**PF0725, hypothetical protein PF0725 in Pyrococcus furiosus**

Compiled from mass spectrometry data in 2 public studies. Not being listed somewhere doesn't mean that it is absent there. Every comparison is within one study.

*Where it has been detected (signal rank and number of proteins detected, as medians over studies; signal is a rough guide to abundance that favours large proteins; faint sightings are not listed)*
- cultured cells: #180 of 780 (2 studies, 120 to 250)

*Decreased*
- severe heat shock (1 h) vs control [Pyrococcus furiosus DSM 3638 cells]: 2.3× (n=2)
- severe heat shock (2 h) vs control [Pyrococcus furiosus DSM 3638 cells]: 2.1× (n=2)
- severe heat shock (3 h) vs control [Pyrococcus furiosus DSM 3638 cells]: 1.9× (n=2)